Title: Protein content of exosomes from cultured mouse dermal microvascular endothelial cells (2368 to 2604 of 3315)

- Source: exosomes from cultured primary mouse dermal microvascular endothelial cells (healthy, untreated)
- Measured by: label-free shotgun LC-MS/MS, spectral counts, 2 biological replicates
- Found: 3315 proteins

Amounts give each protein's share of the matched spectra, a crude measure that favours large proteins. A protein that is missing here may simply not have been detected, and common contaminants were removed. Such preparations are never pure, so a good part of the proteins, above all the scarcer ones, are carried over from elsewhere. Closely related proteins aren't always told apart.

- Mineralocorticoid receptor (Nr3c2) — 85 ppm, found in 1 of 2, known location: cytoplasm and nucleus
- Disintegrin and metalloproteinase domain-containing protein 2 (Adam2) — 85 ppm, found in 1 of 2, known location: membrane
- Glutamate receptor ionotropic, delta-2 (Grid2) — 85 ppm, found in 1 of 2, known location: postsynaptic cell membrane
- Protein kinase C iota type (Prkci) — 85 ppm, found in 1 of 2, known location: cytoplasm and membrane
- Peroxisomal ATPase PEX6 (Pex6) — 85 ppm, found in 1 of 2, known location: cytoplasm and cytosol
- G protein-coupled receptor kinase 3 (Grk3) — 85 ppm, found in 1 of 2, known location: postsynapse and presynapse
- CB1 cannabinoid receptor-interacting protein 1 (Cnrip1) — 85 ppm, found in 1 of 2
- Contactin-associated protein-like 4 (Cntnap4) — 85 ppm, found in 1 of 2, known location: presynaptic cell membrane
- RNA N(6)-adenosine-methyltransferase METTL16 (Mettl16) — 85 ppm, found in 1 of 2, known location: nucleus and cytoplasm
- Protein unc-13 homolog A (Unc13a) — 85 ppm, found in 1 of 2, known location: cytoplasm and cell membrane
- Tyrosine-protein kinase ABL2 (Abl2) — 85 ppm, found in 1 of 2, known location: cytoplasm and cytoskeleton
- Calcium-activated potassium channel subunit beta-2 (Kcnmb2) — 85 ppm, found in 1 of 2, known location: membrane
- Low molecular weight phosphotyrosine protein phosphatase (Acp1) — 85 ppm, found in 1 of 2, known location: cytoplasm
- Son of sevenless homolog 1 (Sos1) — 85 ppm, found in 1 of 2
- Abscission/NoCut checkpoint regulator (Zfyve19) — 85 ppm, found in 1 of 2, known location: cytoplasm and cytoskeleton
- E3 ubiquitin-protein ligase TRIM21 (Trim21) — 85 ppm, found in 1 of 2, known location: cytoplasm and cytoplasmic vesicle
- USP6 N-terminal-like protein (Usp6nl) — 85 ppm, found in 1 of 2, known location: Golgi and cytoplasmic vesicle
- PDZ and LIM domain protein 5 (Pdlim5) — 85 ppm, found in 1 of 2, known location: postsynaptic density and presynapse
- CLK4-associating serine/arginine rich protein (Clasrp) — 85 ppm, found in 1 of 2, known location: nucleus and nucleoplasm
- Breakpoint cluster region protein (Bcr) — 85 ppm, found in 1 of 2, known location: postsynaptic density and cell projection
- Terminal nucleotidyltransferase 4A (Tent4a) — 85 ppm, found in 1 of 2, known location: cytoplasm and nucleus
- E3 ubiquitin-protein ligase Rnf220 (Rnf220) — 85 ppm, found in 1 of 2, known location: cytoplasm and nucleus
- REST corepressor 3 (Rcor3) — 85 ppm, found in 1 of 2, known location: nucleus
- DnaJ homolog subfamily C member 8 (Dnajc8) — 85 ppm, found in 1 of 2, known location: nucleus
- Alpha/beta hydrolase domain-containing protein 17B (Abhd17b) — 85 ppm, found in 1 of 2, known location: cell membrane and recycling endosome membrane
- Sperm-associated antigen 5 (Spag5) — 85 ppm, found in 1 of 2, known location: cytoplasm and cytoskeleton
- CUB and sushi domain-containing protein 3 (Csmd3) — 85 ppm, found in 1 of 2, known location: cell membrane
- Ammonium transporter Rh type A (Rhag) — 85 ppm, found in 1 of 2, known location: membrane
- tRNA (carboxymethyluridine(34)-5-O)-methyltransferase ALKBH8 (Alkbh8) — 85 ppm, found in 1 of 2, known location: cytoplasm and nucleus
- Calpain-3 (Capn3) — 85 ppm, found in 1 of 2, known location: cytoplasm and nucleus
- Tyrosine-protein phosphatase non-receptor type 13 (Ptpn13) — 85 ppm, found in 1 of 2, known location: cytoplasm and cytoskeleton
- Nicotinamide/nicotinic acid mononucleotide adenylyltransferase 2 (Nmnat2) — 85 ppm, found in 1 of 2, known location: Golgi and cytoplasmic vesicle membrane
- Protein phosphatase 2C-like domain-containing protein 1 (Pp2d1) — 85 ppm, found in 1 of 2
- La-related protein 4 (Larp4) — 85 ppm, found in 1 of 2, known location: cytoplasm and stress granule
- E3 SUMO-protein ligase ZNF451 (Znf451) — 85 ppm, found in 1 of 2, known location: nucleus and pml body
- Protein NDRG1 (Ndrg1) — 85 ppm, found in 1 of 2, known location: cytoplasm and cytosol
- Transcription elongation factor SPT6 (Supt6h) — 85 ppm, found in 1 of 2, known location: nucleus
- Cytosolic carboxypeptidase 3 (Agbl3) — 85 ppm, found in 1 of 2, known location: cytoplasm and cytosol
- Perilipin-3 (Plin3) — 85 ppm, found in 1 of 2, known location: lipid droplet and endosome membrane
- Prefoldin subunit 3 (Vbp1) — 85 ppm, found in 1 of 2, known location: cytoplasm and nucleus
- Protein TASOR 2 (Tasor2) — 85 ppm, found in 1 of 2
- Calcium homeostasis endoplasmic reticulum protein (Cherp) — 85 ppm, found in 1 of 2, known location: cytoplasm and perinuclear region
- Ectopic P granules protein 5 homolog (Epg5) — 85 ppm, found in 1 of 2, known location: cytoplasm and perinuclear region
- Lysosomal acid phosphatase (Acp2) — 85 ppm, found in 1 of 2, known location: lysosome
- Transmembrane protein 184B (Tmem184b) — 85 ppm, found in 1 of 2, known location: membrane
- Zinc finger protein 879 (Znf879) — 85 ppm, found in 1 of 2, known location: nucleus
- Protein bicaudal D homolog 1 (Bicd1) — 85 ppm, found in 1 of 2, known location: Golgi
- Phosphorylase b kinase regulatory subunit alpha, skeletal muscle isoform (Phka1) — 85 ppm, found in 1 of 2, known location: cell membrane
- Serine/threonine-protein kinase PAK 3 (Pak3) — 85 ppm, found in 1 of 2, known location: cytoplasm
- Alpha-tectorin (Tecta) — 85 ppm, found in 1 of 2, known location: cell membrane and secreted
- Serine/threonine-protein kinase greatwall (Mastl) — 85 ppm, found in 1 of 2, known location: cytoplasm and cytoskeleton
- Interferon gamma receptor 1 (Ifngr1) — 85 ppm, found in 1 of 2, known location: cell membrane
- Drebrin (Dbn1) — 85 ppm, found in 1 of 2, known location: cytoplasm and cell projection
- Keratinocyte-associated protein 3 (Krtcap3) — 85 ppm, found in 1 of 2, known location: membrane
- Lon protease homolog 2, peroxisomal (Lonp2) — 85 ppm, found in 1 of 2, known location: peroxisome
- C-Jun-amino-terminal kinase-interacting protein 3 (Mapk8ip3) — 85 ppm, found in 1 of 2, known location: cytoplasm and Golgi
- Complement factor H (Cfh) — 85 ppm, found in 1 of 2, known location: secreted
- Arginyl-tRNA--protein transferase 1 (Ate1) — 85 ppm, found in 1 of 2, known location: nucleus and cytoplasm
- Peripheral plasma membrane protein CASK (Cask) — 85 ppm, found in 1 of 2, known location: nucleus and cytoplasm
- Ephrin type-A receptor 7 (Epha7) — 85 ppm, found in 1 of 2, known location: cell membrane
- Protocadherin-12 (Pcdh12) — 85 ppm, found in 1 of 2, known location: cell membrane and cell junction
- Inositol monophosphatase 1 (Impa1) — 85 ppm, found in 1 of 2, known location: cytoplasm
- Muscle, skeletal receptor tyrosine-protein kinase (Musk) — 85 ppm, found in 1 of 2, known location: postsynaptic cell membrane
- Transcription termination factor 1b, mitochondrial (Mterf1b) — 85 ppm, found in 1 of 2, known location: mitochondrion
- E3 ubiquitin-protein ligase BRE1A (Rnf20) — 85 ppm, found in 1 of 2, known location: nucleus
- Aminopeptidase Q (Lvrn) — 85 ppm, found in 1 of 2, known location: membrane
- Serine incorporator 1 (Serinc1) — 85 ppm, found in 1 of 2, known location: endoplasmic reticulum
- Rho GTPase-activating protein 7 (Dlc1) — 85 ppm, found in 1 of 2, known location: cytoplasm and cell junction
- Chromodomain Y-like protein (Cdyl) — 85 ppm, found in 1 of 2, known location: nucleus and chromosome
- Rhotekin-2 (Rtkn2) — 85 ppm, found in 1 of 2
- Protein virilizer homolog (Virma) — 85 ppm, found in 1 of 2, known location: nucleus and nucleoplasm
- Platelet glycoprotein 4 (Cd36) — 85 ppm, found in 1 of 2, known location: cell membrane and apical cell membrane
- Aspartyl aminopeptidase (Dnpep) — 85 ppm, found in 1 of 2, known location: cytoplasm
- Dynein light chain roadblock-type 1 (Dynlrb1) — 85 ppm, found in 1 of 2, known location: cytoplasm and cytoskeleton
- Meiosis-specific coiled-coil domain-containing protein MEIOC (Meioc) — 85 ppm, found in 1 of 2, known location: cytoplasm and nucleus
- Centrosomal protein of 152 kDa (Cep152) — 85 ppm, found in 1 of 2, known location: cytoplasm and cytoskeleton
- Dynein axonemal intermediate chain 4 (Dnai4) — 85 ppm, found in 1 of 2, known location: cytoplasm and cytoskeleton
- Vesicle transport through interaction with t-SNAREs homolog 1A (Vti1a) — 85 ppm, found in 1 of 2, known location: Golgi
- C-type lectin domain family 2 member L (Clec2l) — 85 ppm, found in 1 of 2, known location: membrane
- Protein Wnt-5a (Wnt5a) — 85 ppm, found in 1 of 2, known location: secreted and extracellular space
- Metallothionein-4 (Mt4) — 85 ppm, found in 1 of 2
- SH3 and PX domain-containing protein 2B (Sh3pxd2b) — 85 ppm, found in 1 of 2, known location: cytoplasm and cell projection
- Myb-related protein B (Mybl2) — 85 ppm, found in 1 of 2, known location: nucleus
- WAP, Kazal, immunoglobulin, Kunitz and NTR domain-containing protein 1 (Wfikkn1) — 84 ppm, known location: secreted
- Formylglycine-generating enzyme (Sumf1) — 84 ppm, known location: endoplasmic reticulum
- Docking protein 5 (Dok5) — 84 ppm
- Plasma membrane calcium-transporting ATPase 4 (Atp2b4) — 84 ppm, known location: membrane and cell projection
- Metal transporter CNNM1 (Cnnm1) — 84 ppm, known location: cell membrane
- Signal peptide peptidase-like 2B (Sppl2b) — 84 ppm, known location: cell membrane and Golgi
- BAH and coiled-coil domain-containing protein 1 (Bahcc1) — 84 ppm
- Translation machinery-associated protein 7 (Tma7) — 84 ppm
- Lysosomal cobalamin transport escort protein LMBD1 (Lmbrd1) — 84 ppm, known location: endoplasmic reticulum and lysosome
- Transcription factor HIVEP2 (Hivep2) — 84 ppm, known location: nucleus
- DCN1-like protein 3 (Dcun1d3) — 84 ppm, known location: cell membrane and cytoplasm
- Alpha-ketoglutarate-dependent dioxygenase alkB homolog 3 (Alkbh3) — 84 ppm, known location: nucleus and cytoplasm
- Succinate dehydrogenase [ubiquinone] flavoprotein subunit, mitochondrial (Sdha) — 84 ppm, known location: mitochondrion
- Disintegrin and metalloproteinase domain-containing protein 32 (Adam32) — 84 ppm, known location: membrane
- Folliculin (Flcn) — 84 ppm, known location: lysosome and cytoplasm
- LIM and calponin homology domains-containing protein 1 (Limch1) — 84 ppm, known location: cytoplasm and cytoskeleton
- Kelch-like protein 25 (Klhl25) — 84 ppm
- Coiled-coil domain-containing protein 12 (Ccdc12) — 84 ppm
- WD repeat-containing protein 41 (Wdr41) — 84 ppm, known location: cytoplasm
- Endophilin-B2 (Sh3glb2) — 84 ppm, known location: cytoplasm
- Zinc finger protein 865 (Znf865) — 84 ppm, known location: nucleus
- CUE domain-containing protein 1 (Cuedc1) — 84 ppm
- Probable arginine--tRNA ligase, mitochondrial (Rars2) — 84 ppm, known location: mitochondrion
- Spliceosome-associated protein CWC27 homolog (Cwc27) — 84 ppm, known location: nucleus
- Sarcoplasmic/endoplasmic reticulum calcium ATPase 1 (Atp2a1) — 84 ppm, known location: endoplasmic reticulum and sarcoplasmic reticulum membrane
- Protein argonaute-4 (Ago4) — 84 ppm, known location: cytoplasm and p-body
- Zinc finger CCCH domain-containing protein 3 (Zc3h3) — 84 ppm, known location: nucleus
- Steroid receptor-associated and regulated protein (Srarp) — 84 ppm
- F-box and leucine-rich protein 22 (Fbxl22) — 84 ppm, known location: cytoplasm and myofibril
- Engulfment and cell motility protein 3 (Elmo3) — 84 ppm, known location: cytoplasm
- Zinc finger protein 609 (Znf609) — 84 ppm, known location: nucleus
- Kelch-like protein 12 (Klhl12) — 84 ppm, known location: cytoplasmic vesicle and copii-coated vesicle
- Splicing factor, suppressor of white-apricot homolog (Sfswap) — 84 ppm, known location: nucleus
- Rho guanine nucleotide exchange factor 10 (Arhgef10) — 84 ppm
- Uncharacterized protein C1orf198 homolog (Q8C3W1) — 84 ppm, known location: cytoplasm
- Translation factor Guf1, mitochondrial (Guf1) — 84 ppm, known location: mitochondrion
- Zinc finger protein 57 (Zfp57) — 84 ppm, known location: nucleus
- Protein mono-ADP-ribosyltransferase PARP9 (Parp9) — 84 ppm, known location: cytoplasm and cytosol
- Synaptojanin-1 (Synj1) — 84 ppm, known location: cytoplasm and perinuclear region
- BTB/POZ domain-containing protein KCTD20 (Kctd20) — 84 ppm, known location: cytoplasm
- Calcium homeostasis modulator protein 4 (Calhm4) — 84 ppm, known location: cell membrane
- Zinc finger protein 263 (Znf263) — 84 ppm, known location: nucleus
- Solute carrier family 25 member 45 (Slc25a45) — 84 ppm, known location: mitochondrion
- GATOR2 complex protein WDR24 (Wdr24) — 84 ppm, known location: lysosome
- Apoptosis-stimulating of p53 protein 2 (Tp53bp2) — 84 ppm, known location: cytoplasm and perinuclear region
- LYR motif-containing protein 9 (Lyrm9) — 84 ppm
- Protein phosphatase 1F (Ppm1f) — 84 ppm
- Protein dispatched homolog 1 (Disp1) — 84 ppm, known location: membrane
- Rho GTPase-activating protein 45 (Arhgap45) — 84 ppm, known location: cytoplasm and cell projection
- Two pore channel protein 2 (Tpcn2) — 84 ppm, known location: late endosome membrane and lysosome
- Collectin-11 (Colec11) — 84 ppm, known location: secreted
- Myelin transcription factor 1-like protein (Myt1l) — 84 ppm, known location: nucleus and chromosome
- Cadherin-6 (Cdh6) — 84 ppm, known location: cell membrane
- Alpha-sarcoglycan (Sgca) — 84 ppm, known location: cell membrane and sarcolemma
- Inositol 1,4,5-trisphosphate-gated calcium channel ITPR3 (Itpr3) — 84 ppm, known location: endoplasmic reticulum and cytoplasmic vesicle
- Latexin (Lxn) — 84 ppm, known location: cytoplasm
- Hippocampus abundant transcript 1 protein (Mfsd14a) — 84 ppm, known location: membrane
- Large ribosomal subunit protein eL22 (Rpl22) — 84 ppm, known location: cytoplasm
- Guanine nucleotide-binding protein subunit beta-5 (Gnb5) — 84 ppm, known location: membrane
- Cytoplasmic 60S subunit biogenesis factor ZNF622 (Znf622) — 84 ppm, known location: cytoplasm and nucleus
- Cold shock domain-containing protein E1 (Csde1) — 84 ppm, known location: cytoplasm and stress granule
- Bifunctional UDP-N-acetylglucosamine 2-epimerase/N-acetylmannosamine kinase (Gne) — 84 ppm, known location: cytoplasm and cytosol
- Large ribosomal subunit protein uL23 (Rpl23a) — 84 ppm, known location: cytoplasm and nucleus
- GATOR1 complex protein DEPDC5 (Depdc5) — 84 ppm, known location: lysosome and cytoplasm
- snRNA-activating protein complex subunit 2 (Snapc2) — 84 ppm, known location: nucleus
- Gamma-aminobutyric acid receptor-associated protein-like 2 (Gabarapl2) — 84 ppm, known location: cytoplasmic vesicle and autophagosome
- NAD kinase (Nadk) — 84 ppm
- Protein smoothened (Smo) — 84 ppm, known location: cell membrane and cell projection
- LIM domain-containing protein ajuba (Ajuba) — 84 ppm, known location: cytoplasm and cytoskeleton
- Oxysterol-binding protein-related protein 1 (Osbpl1a) — 84 ppm, known location: late endosome
- Phospholipid-transporting ATPase ID (Atp8b2) — 84 ppm, known location: cell membrane and endoplasmic reticulum
- Thrombospondin-3 (Thbs3) — 84 ppm
- Low-density lipoprotein receptor-related protein 5 (Lrp5) — 84 ppm, known location: membrane and endoplasmic reticulum
- Pejvakin (Pjvk) — 84 ppm, known location: peroxisome and cell projection
- NACHT, LRR and PYD domains-containing protein 3 (Nlrp3) — 84 ppm, known location: cytoplasm and cytosol
- N-lysine methyltransferase KMT5A (Kmt5a) — 84 ppm, known location: nucleus and chromosome
- NFAT activation molecule 1 (Nfam1) — 84 ppm, known location: cell membrane
- Zinc finger homeobox protein 2 (Zfhx2) — 84 ppm, known location: nucleus
- Cytospin-A (Specc1l) — 84 ppm, known location: cytoplasm and cytoskeleton
- Disintegrin and metalloproteinase domain-containing protein 1b (Adam1b) — 84 ppm, known location: membrane
- Multiple PDZ domain protein (Mpdz) — 84 ppm, known location: cell membrane and apical cell membrane
- Lysine-specific demethylase 4C (Kdm4c) — 84 ppm, known location: nucleus
- NADPH oxidase organizer 1 (Noxo1) — 84 ppm, known location: cell membrane
- Disintegrin and metalloproteinase domain-containing protein 8 (Adam8) — 84 ppm, known location: membrane
- SH3-containing GRB2-like protein 3-interacting protein 1 (Sgip1) — 84 ppm, known location: membrane and clathrin-coated pit
- Zinc finger protein GLI2 (Gli2) — 84 ppm, known location: nucleus and cytoplasm
- Protein FAM110C (Fam110c) — 84 ppm, known location: cytoplasm and cytoskeleton
- MAM domain-containing glycosylphosphatidylinositol anchor protein 1 (Mdga1) — 84 ppm, known location: cell membrane
- Vitamin K-dependent protein S (Pros1) — 84 ppm, known location: secreted
- Dickkopf-related protein 4 (Dkk4) — 84 ppm, known location: secreted
- Hepatitis A virus cellular receptor 2 homolog (Havcr2) — 84 ppm, known location: membrane and cell junction
- Apoptosis regulator BAX (Bax) — 84 ppm, known location: mitochondrion and cytoplasm
- Solute carrier organic anion transporter family member 2B1 (Slco2b1) — 84 ppm, known location: cell membrane and basal cell membrane
- Interleukin-33 (Il33) — 84 ppm, known location: nucleus and chromosome
- Bromodomain adjacent to zinc finger domain protein 2A (Baz2a) — 84 ppm, known location: nucleus and nucleolus
- Collagen alpha-1(XII) chain (Col12a1) — 84 ppm, known location: secreted and extracellular space
- Adipocyte enhancer-binding protein 1 (Aebp1) — 84 ppm, known location: secreted and cytoplasm
- Carnosine synthase 1 (Carns1) — 84 ppm
- Metal cation symporter ZIP14 (Slc39a14) — 84 ppm, known location: cell membrane and apical cell membrane
- Protein FAM185A (Fam185a) — 84 ppm
- Sodium-dependent dopamine transporter (Slc6a3) — 84 ppm, known location: cell membrane and cell projection
- Glycerophosphodiester phosphodiesterase domain-containing protein 5 (Gdpd5) — 84 ppm, known location: endomembrane system and cytoplasm
- G patch domain-containing protein 2 (Gpatch2) — 84 ppm, known location: nucleus and nucleolus
- Kinesin-like protein KIF3B (Kif3b) — 84 ppm, known location: cytoplasm and cytoskeleton
- Macoilin (Maco1) — 84 ppm, known location: rough endoplasmic reticulum membrane and nucleus
- Kinase suppressor of Ras 1 (Ksr1) — 84 ppm, known location: cytoplasm and membrane
- Frizzled-3 (Fzd3) — 84 ppm, known location: membrane and cell membrane
- Zinc finger protein 516 (Znf516) — 84 ppm, known location: nucleus
- Centriolar coiled-coil protein of 110 kDa (Ccp110) — 84 ppm, known location: cytoplasm and cytoskeleton
- Microtubule-associated protein 6 (Map6) — 84 ppm, known location: cytoplasm and cytoskeleton
- Serine/threonine-protein kinase LATS2 (Lats2) — 84 ppm, known location: cytoplasm and cytoskeleton
- Seizure protein 6 (Sez6) — 84 ppm, known location: cell membrane and cell projection
- Enkurin domain-containing protein 1 (Enkd1) — 84 ppm, known location: cytoplasm and cytoskeleton
- Signal-induced proliferation-associated 1-like protein 2 (Sipa1l2) — 84 ppm
- Centrosome-associated protein CEP250 (Cep250) — 84 ppm, known location: cytoplasm and perinuclear region
- Coiled-coil domain-containing protein 154 (Ccdc154) — 84 ppm, known location: early endosome
- NudC domain-containing protein 1 (Nudcd1) — 84 ppm, known location: cytoplasm and nucleus
- Putative RNA-binding protein 15B (Rbm15b) — 84 ppm, known location: nucleus and nucleoplasm
- Kinesin-like protein KIF15 (Kif15) — 84 ppm, known location: cytoplasm and cytoskeleton
- Ankyrin repeat- and BTB/POZ domain-containing protein 3 (Abtb3) — 84 ppm, known location: membrane
- Mitogen-activated protein kinase-binding protein 1 (Mapkbp1) — 84 ppm, known location: cytoplasm and nucleus
- A-kinase anchor protein SPHKAP (Sphkap) — 84 ppm, known location: cytoplasm
- Uncharacterized protein ZSWIM9 (Zswim9) — 84 ppm
- Protein FAM222B (Fam222b) — 84 ppm
- MAGUK p55 subfamily member 4 (Mpp4) — 84 ppm, known location: cytoplasm
- FAST kinase domain-containing protein 1, mitochondrial (Fastkd1) — 84 ppm, known location: mitochondrion
- Sentrin-specific protease 6 (Senp6) — 84 ppm, known location: nucleus
- Photoreceptor cilium actin regulator (Pcare) — 84 ppm, known location: cell projection and cilium
- Holliday junction recognition protein (Hjurp) — 84 ppm, known location: nucleus and nucleolus
- Rap guanine nucleotide exchange factor-like 1 (Rapgefl1) — 84 ppm
- Polypeptide N-acetylgalactosaminyltransferase 2 (Galnt2) — 84 ppm, known location: Golgi and secreted
- Helicase-like transcription factor (Hltf) — 84 ppm, known location: cytoplasm and nucleus
- Signal peptide, CUB and EGF-like domain-containing protein 3 (Scube3) — 84 ppm, known location: secreted and cell surface
- RUN domain-containing protein 3B (Rundc3b) — 84 ppm
- VWFA and cache domain-containing protein 1 (Cachd1) — 84 ppm, known location: membrane
- Syntaxin-3 (Stx3) — 84 ppm, known location: membrane and photoreceptor inner segment
- Cytochrome P450 4B1 (Cyp4b1) — 84 ppm, known location: endoplasmic reticulum and microsome membrane
- Leukotriene C4 synthase (Ltc4s) — 84 ppm, known location: nucleus and endoplasmic reticulum
- Protein phosphatase 1E (Ppm1e) — 84 ppm, known location: nucleus and cytoplasm
- Sorting nexin-17 (Snx17) — 84 ppm, known location: cytoplasm and early endosome
- Ephrin type-A receptor 1 (Epha1) — 84 ppm, known location: cell membrane
- Leucine zipper protein 2 (Luzp2) — 84 ppm, known location: secreted
- Transmembrane 9 superfamily member 4 (Tm9sf4) — 84 ppm, known location: membrane and Golgi
- Bone morphogenetic protein 3 (Bmp3) — 84 ppm, known location: secreted
- Coiled-coil domain-containing protein 110 (Ccdc110) — 84 ppm, known location: nucleus
- Zinc finger protein 473 homolog (Znf473) — 84 ppm, known location: nucleus
- TBC1 domain family member 9 (Tbc1d9) — 84 ppm
- Exocyst complex component 3-like protein (Exoc3l1) — 84 ppm, known location: cytoplasmic vesicle and secretory vesicle
- Zinc finger protein 787 (Znf787) — 84 ppm, known location: nucleus
- Probable ribonuclease ZC3H12D (Zc3h12d) — 84 ppm, known location: cytoplasm and p-body
- Disks large-associated protein 2 (Dlgap2) — 84 ppm, known location: cell membrane and postsynaptic density
- RING finger protein unkempt homolog (Unk) — 84 ppm, known location: cytoplasm
- Transient receptor potential cation channel subfamily A member 1 (Trpa1) — 84 ppm, known location: cell membrane
- SPARC-related modular calcium-binding protein 1 (Smoc1) — 84 ppm, known location: secreted and extracellular space